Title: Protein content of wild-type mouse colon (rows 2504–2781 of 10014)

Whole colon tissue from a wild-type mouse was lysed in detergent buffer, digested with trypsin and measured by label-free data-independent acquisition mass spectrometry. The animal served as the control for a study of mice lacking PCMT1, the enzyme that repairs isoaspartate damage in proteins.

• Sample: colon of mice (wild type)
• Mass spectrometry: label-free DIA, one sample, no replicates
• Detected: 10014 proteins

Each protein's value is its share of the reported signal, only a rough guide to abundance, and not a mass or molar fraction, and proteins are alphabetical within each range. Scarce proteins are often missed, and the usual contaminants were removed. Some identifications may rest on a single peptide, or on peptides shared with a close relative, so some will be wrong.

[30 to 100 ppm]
Abcb7 (Iron-sulfur clusters transporter ABCB7, mitochondrial); Abhd16a (Phosphatidylserine lipase ABHD16A); Adprh (ADP-ribosylhydrolase ARH1); Agpat3 (1-acyl-sn-glycerol-3-phosphate acyltransferase gamma); Agpat4 (1-acyl-sn-glycerol-3-phosphate acyltransferase delta); Akap1 (A-kinase anchor protein 1, mitochondrial); Akap8 (A-kinase anchor protein 8); Akr1e2 (1,5-anhydro-D-fructose reductase); Alg10b (Dol-P-Glc:Glc(2)Man(9)GlcNAc(2)-PP-Dol alpha-1,2-glucosyltransferase); Alg8 (Dolichyl pyrophosphate Glc1Man9GlcNAc2 alpha-1,3-glucosyltransferase); Ampd1 (AMP deaminase 1); Anxa8 (Annexin A8); Aph1a (Gamma-secretase subunit APH-1A); Aqr (RNA helicase aquarius); Arfgef1 (Brefeldin A-inhibited guanine nucleotide-exchange protein 1); Arg1 (Arginase-1); Arl8a (ADP-ribosylation factor-like protein 8A); B3gnt6 (Acetylgalactosaminyl-O-glycosyl-glycoprotein beta-1,3-N-acetylglucosaminyltransferase); Bag1 (BAG family molecular chaperone regulator 1).
Bccip (BRCA2 and CDKN1A-interacting protein); Bid (BH3-interacting domain death agonist); Bles03 (UPF0696 protein C11orf68 homolog); Bop1 (Ribosome biogenesis protein BOP1); Bst2 (Bone marrow stromal antigen 2); C11orf98 (Uncharacterized protein C11orf98 homolog); Ca13 (Carbonic anhydrase 13); Camk2b (Calcium/calmodulin-dependent protein kinase type II subunit beta); Cdc16 (Cell division cycle protein 16 homolog); Cdc40 (Pre-mRNA-processing factor 17); Cdh13 (Cadherin-13); Cers6 (Ceramide synthase 6); Chd2 (Chromodomain-helicase-DNA-binding protein 2); Clasp1 (CLIP-associating protein 1); Cnot9 (CCR4-NOT transcription complex subunit 9); Cnpy4 (Protein canopy homolog 4); Coasy (Bifunctional coenzyme A synthase); Cog5 (Conserved oligomeric Golgi complex subunit 5); Col1a1 (Collagen alpha-1(I) chain).
Commd10 (COMM domain-containing protein 10); Commd2 (COMM domain-containing protein 2); Comt (Catechol O-methyltransferase); Cops3 (COP9 signalosome complex subunit 3); Cox20 (Cytochrome c oxidase assembly protein COX20, mitochondrial); Cpne2 (Copine-2); Cpsf3 (Cleavage and polyadenylation specificity factor subunit 3); Creb1 (Cyclic AMP-responsive element-binding protein 1); Cst3 (Cystatin-C); Cxadr (Coxsackievirus and adenovirus receptor homolog); Cyria (CYFIP-related Rac1 interactor A); Cystm1 (Cysteine-rich and transmembrane domain-containing protein 1); Dbt (Lipoamide acyltransferase component of branched-chain alpha-keto acid dehydrogenase complex, mitochondrial); Ddx27 (Probable ATP-dependent RNA helicase DDX27); Derl2 (Derlin-2); Dglucy (D-glutamate cyclase, mitochondrial); Dhcr24 (Delta(24)-sterol reductase); Dis3 (Exosome complex exonuclease RRP44); Dmd (Dystrophin).
Dnajb6 (DnaJ homolog subfamily B member 6); Dnajc2 (DnaJ homolog subfamily C member 2); Dpm1 (Dolichol-phosphate mannosyltransferase subunit 1); Drap1 (Dr1-associated corepressor); Drg2 (Developmentally-regulated GTP-binding protein 2); Dus3l (tRNA-dihydrouridine(47) synthase [NAD(P)(+)]-like); Dyrk1b (Dual specificity tyrosine-phosphorylation-regulated kinase 1B); Efl1 (Elongation factor-like GTPase 1); Eif2b1 (Translation initiation factor eIF2B subunit alpha); Eif4e2 (Eukaryotic translation initiation factor 4E type 2); Elac2 (Zinc phosphodiesterase ELAC protein 2); Elf3 (ETS-related transcription factor Elf-3); Elovl7 (Very long chain fatty acid elongase 7); Emp3 (Epithelial membrane protein 3); Enpp4 (Bis(5'-adenosyl)-triphosphatase enpp4); Eps15 (Epidermal growth factor receptor substrate 15); Fads2 (Acyl-CoA 6-desaturase); Fcgrt (IgG receptor FcRn large subunit p51); Fga (Fibrinogen alpha chain).
Fgb (Fibrinogen beta chain); Fgg (Fibrinogen gamma chain); Fhod1 (FH1/FH2 domain-containing protein 1); Fkbp5 (Peptidyl-prolyl cis-trans isomerase FKBP5); Flad1 (FAD synthase); Ftl1 (Ferritin light chain 1); Gatad2a (Transcriptional repressor p66 alpha); Gba1 (Lysosomal acid glucosylceramidase); Gca (Grancalcin); Gclc (Glutamate--cysteine ligase catalytic subunit); Gfm2 (Ribosome-releasing factor 2, mitochondrial); Glyr1 (Cytokine-like nuclear factor N-PAC); Gmpr (GMP reductase 1); Gmpr2 (GMP reductase 2); Gnpda1 (Glucosamine-6-phosphate deaminase 1); Golga1 (Golgin subfamily A member 1); Golga2 (Golgin subfamily A member 2); Golga4 (Golgin subfamily A member 4); Gpx3 (Glutathione peroxidase 3).
Grhpr (Glyoxylate reductase/hydroxypyruvate reductase); Gstt2 (Glutathione S-transferase theta-2); Guca2a (Guanylin); Gucy1a1 (Guanylate cyclase soluble subunit alpha-1); Hdgfl3 (Hepatoma-derived growth factor-related protein 3); Hid1 (Protein HID1); Hsd17b8 ((3R)-3-hydroxyacyl-CoA dehydrogenase); Hsd3b3 (3 beta-hydroxysteroid dehydrogenase/Delta 5-->4-isomerase type 3); Htr2b (5-hydroxytryptamine receptor 2B); Htra2 (Serine protease HTRA2, mitochondrial); Hycc2 (Hyccin 2); Icam1 (Intercellular adhesion molecule 1); Igf2bp2 (Insulin-like growth factor 2 mRNA-binding protein 2); Impa2 (Inositol monophosphatase 2); Impdh1 (Inosine-5'-monophosphate dehydrogenase 1); Ints5 (Integrator complex subunit 5); Isg20l2 (Interferon-stimulated 20 kDa exonuclease-like 2); Isy1 (Pre-mRNA-splicing factor ISY1 homolog); Itih4 (Inter alpha-trypsin inhibitor, heavy chain 4).
Jpt2 (Jupiter microtubule associated homolog 2); Kif15 (Kinesin-like protein KIF15); Kif1a (Kinesin-like protein KIF1A); Kif21a (Kinesin-like protein KIF21A); Kif2a (Kinesin-like protein KIF2A); Klc1 (Kinesin light chain 1); Kti12 (Protein KTI12 homolog); Ktn1 (Kinectin); Lactb2 (Endoribonuclease LACTB2); Lancl1 (Glutathione S-transferase LANCL1); Larp4b (La-related protein 4B); Ldhb (L-lactate dehydrogenase B chain); Lgmn (Legumain); Lin7a (Protein lin-7 homolog A); Lrch1 (Leucine-rich repeat and calponin homology domain-containing protein 1); Lsm12 (Protein LSM12); Lsm7 (U6 snRNA-associated Sm-like protein LSm7); Man2a1 (Alpha-mannosidase 2); Mapk14 (Mitogen-activated protein kinase 14).
Mapkapk2 (MAP kinase-activated protein kinase 2); Marchf5 (E3 ubiquitin-protein ligase MARCHF5); Mark2 (Serine/threonine-protein kinase MARK2); Mccc1 (Methylcrotonoyl-CoA carboxylase subunit alpha, mitochondrial); Mcts1 (Malignant T-cell-amplified sequence 1); Med1 (Mediator of RNA polymerase II transcription subunit 1); Mettl1 (tRNA (guanine-N(7)-)-methyltransferase); Mia2 (Melanoma inhibitory activity protein 2); Mical1 ([F-actin]-monooxygenase MICAL1); Mlkl (Mixed lineage kinase domain-like protein); Mob1b (MOB kinase activator 1B); Morf4l2 (Mortality factor 4-like protein 2); Mpc1 (Mitochondrial pyruvate carrier 1); Mpp1 (55 kDa erythrocyte membrane protein); Mrpl53 (Large ribosomal subunit protein mL53); Mrps16 (Small ribosomal subunit protein bS16m); Mrps24 (Small ribosomal subunit protein uS3m); Mrps6 (Small ribosomal subunit protein bS6m); Msrb3 (Methionine-R-sulfoxide reductase B3, mitochondrial).
Mtarc1 (Mitochondrial amidoxime-reducing component 1); Myadm (Myeloid-associated differentiation marker); Myzap (Myocardial zonula adherens protein); Nae1 (NEDD8-activating enzyme E1 regulatory subunit); Nat2 (Arylamine N-acetyltransferase 2); Ncapd2 (Condensin complex subunit 1); Necap1 (Adaptin ear-binding coat-associated protein 1); Nes (Nestin); Nfatc3 (Nuclear factor of activated T-cells, cytoplasmic 3); Nfyb (Nuclear transcription factor Y subunit beta); Nherf2 (Na(+)/H(+) exchange regulatory cofactor NHE-RF2); Nifk (MKI67 FHA domain-interacting nucleolar phosphoprotein); Nos1 (Nitric oxide synthase 1); Nsun4 (5-cytosine rRNA methyltransferase NSUN4); Nudt9 (ADP-ribose pyrophosphatase, mitochondrial); Nup85 (Nuclear pore complex protein Nup85); Nup98 (Nuclear pore complex protein Nup98-Nup96); Oasl1 (2'-5'-oligoadenylate synthase-like protein 1); Opa3 (Optic atrophy 3 protein homolog).
Parp1 (Poly [ADP-ribose] polymerase 1); Pbxip1 (Pre-B-cell leukemia transcription factor-interacting protein 1); Pcyt1b (Choline-phosphate cytidylyltransferase B); Pcyt2 (Ethanolamine-phosphate cytidylyltransferase); Pde4dip (Myomegalin); Pds5b (Sister chromatid cohesion protein PDS5 homolog B); Pex19 (Peroxisomal biogenesis factor 19); Pi4ka (Phosphatidylinositol 4-kinase alpha); Pigs (GPI-anchor transamidase component PIGS); Pin4 (Peptidyl-prolyl cis-trans isomerase NIMA-interacting 4); Pir (Pirin); Pkn1 (Serine/threonine-protein kinase N1); Pla2g15 (Lysosomal phospholipase A and acyltransferase); Pla2g4c (Cytosolic phospholipase A2 gamma); Plaa (Phospholipase A-2-activating protein); Plin3 (Perilipin-3); Plpp3 (Phospholipid phosphatase 3); Plrg1 (Pleiotropic regulator 1); Pnkp (Bifunctional polynucleotide phosphatase/kinase).
Pole3 (DNA polymerase epsilon subunit 3); Ppp2r5e (Serine/threonine-protein phosphatase 2A 56 kDa regulatory subunit epsilon isoform); Prkaa1 (5'-AMP-activated protein kinase catalytic subunit alpha-1); Prkca (Protein kinase C alpha type); Prpsap2 (Phosphoribosyl pyrophosphate synthase-associated protein 2); Prrc2c (Protein PRRC2C); Psip1 (PC4 and SFRS1-interacting protein); Pter (N-acetyltaurine hydrolase); Rab22a (Ras-related protein Rab-22A); Rab35 (Ras-related protein Rab-35); Ranbp3 (Ran-binding protein 3); Rbm10 (RNA-binding protein 10); Rbp1 (Retinol-binding protein 1); Rcbtb1 (RCC1 and BTB domain-containing protein 1); Rcn2 (Reticulocalbin-2); Rhpn2 (Rhophilin-2); Rigi (Antiviral innate immune response receptor RIG-I); Rnmt (mRNA cap guanine-N(7) methyltransferase); Romo1 (Reactive oxygen species modulator 1).
Rp2 (Protein XRP2); Rrp12 (RRP12-like protein); S100g (Protein S100-G); Scpep1 (Retinoid-inducible serine carboxypeptidase); Scyl1 (N-terminal kinase-like protein); Sec14l1 (SEC14-like protein 1); Seh1l (Nucleoporin SEH1); Setd3 (Actin-histidine N-methyltransferase); Sfr1 (Swi5-dependent recombination DNA repair protein 1 homolog); Sfxn3 (Sideroflexin-3); Siae (Sialate O-acetylesterase); Slc17a9 (Voltage-gated purine nucleotide uniporter SLC17A9); Slc25a35 (Solute carrier family 25 member 35); Slc25a40 (Mitochondrial glutathione transporter SLC25A40); Slc30a7 (Zinc transporter 7); Slc50a1 (Sugar transporter SWEET1); Slc9a1 (Sodium/hydrogen exchanger 1); Slirp (SRA stem-loop-interacting RNA-binding protein, mitochondrial); Smarce1 (SWI/SNF-related matrix-associated actin-dependent regulator of chromatin subfamily E member 1).
Sptb (Spectrin beta chain, erythrocytic); Stag2 (Cohesin subunit SA-2); Stam (Signal transducing adapter molecule 1); Stat5b (Signal transducer and activator of transcription 5B); Steap3 (Metalloreductase STEAP3); Strbp (Spermatid perinuclear RNA-binding protein); Strn (Striatin); Stub1 (E3 ubiquitin-protein ligase CHIP); Stx12 (Syntaxin-12); Stxbp2 (Syntaxin-binding protein 2); Supt6h (Transcription elongation factor SPT6); Syt1 (Synaptotagmin-1); Taco1 (Translational activator of cytochrome c oxidase 1); Tbc1d15 (TBC1 domain family member 15); Tcf7l2 (Transcription factor 7-like 2); Tifa (TRAF-interacting protein with FHA domain-containing protein A); Timm10 (Mitochondrial import inner membrane translocase subunit Tim10); Timm23 (Mitochondrial import inner membrane translocase subunit Tim23); Tmem123 (Porimin).
Tmem131 (Transmembrane protein 131); Tmem167b (Protein kish-B); Tnfaip8 (Tumor necrosis factor alpha-induced protein 8); Tom1l2 (TOM1-like protein 2); Tpk1 (Thiamine pyrophosphokinase 1); Trim31 (E3 ubiquitin-protein ligase TRIM31); Triobp (TRIO and F-actin-binding protein); Trip10 (Cdc42-interacting protein 4); Tsr2 (Pre-rRNA-processing protein TSR2 homolog); Tubg2 (Tubulin gamma-2 chain); Txlna (Alpha-taxilin); Txndc9 (Thioredoxin domain-containing protein 9); Uaca (Uveal autoantigen with coiled-coil domains and ankyrin repeats); Uap1l1 (UDP-N-acetylhexosamine pyrophosphorylase-like protein 1); Uba3 (NEDD8-activating enzyme E1 catalytic subunit); Uba5 (Ubiquitin-like modifier-activating enzyme 5); Ubap2 (Ubiquitin-associated protein 2); Ube3a (Ubiquitin-protein ligase E3A); Ubxn4 (UBX domain-containing protein 4).
Utp20 (Small subunit processome component 20 homolog); Utp4 (U3 small nucleolar RNA-associated protein 4 homolog); Vamp8 (Vesicle-associated membrane protein 8); Vps26b (Vacuolar protein sorting-associated protein 26B); Vps26c (Vacuolar protein sorting-associated protein 26C); Vti1b (Vesicle transport through interaction with t-SNAREs homolog 1B); Wdr18 (WD repeat-containing protein 18); Wipf1 (WAS/WASL-interacting protein family member 1); Xrcc6 (X-ray repair cross-complementing protein 6); Xrn1 (5'-3' exoribonuclease 1); Yars2 (Tyrosine--tRNA ligase, mitochondrial); Znf207 (BUB3-interacting and GLEBS motif-containing protein ZNF207).